Trypanosoma cruzi Tc00.1047053511469.100 (2-oxoisovalerate dehydrogenase beta subunit, mitochondrial, putative) [Q4DCI2]

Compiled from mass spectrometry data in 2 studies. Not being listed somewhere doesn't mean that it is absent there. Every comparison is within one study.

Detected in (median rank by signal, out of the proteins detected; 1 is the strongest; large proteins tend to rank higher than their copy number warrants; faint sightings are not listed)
cultured cells | #480 of 1900 (1 study)
cultured cells | #810 of 1900 (1 study)

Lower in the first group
Trypanosoma cruzi Sylvio X10 cell culture-derived trypomastigotes from infected H9-C2 cardiomyocyte cultures vs Trypanosoma cruzi Sylvio X10 epimastigotes from axenic culture | cell-derived trypomastigotes vs epimastigotes | 4.4x (n=4)